# N(G),N(G)-dimethylarginine dimethylaminohydrolase 1 (NP_001383421.1), Gallus gallus

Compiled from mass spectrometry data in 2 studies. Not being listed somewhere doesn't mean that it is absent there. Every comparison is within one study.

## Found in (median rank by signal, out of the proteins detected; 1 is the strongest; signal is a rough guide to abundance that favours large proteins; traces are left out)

DF-1 cells — #290 of 2800 (1 study)
DF-1 cells (Gallus gallus with Infectious bursal disease virus) — #310 of 2900 (1 study)
egg tooth — #600 of 1400 (1 study)

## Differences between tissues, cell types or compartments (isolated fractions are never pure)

egg tooth vs upper beak epithelium, in Gallus gallus: 48-fold higher (n=3)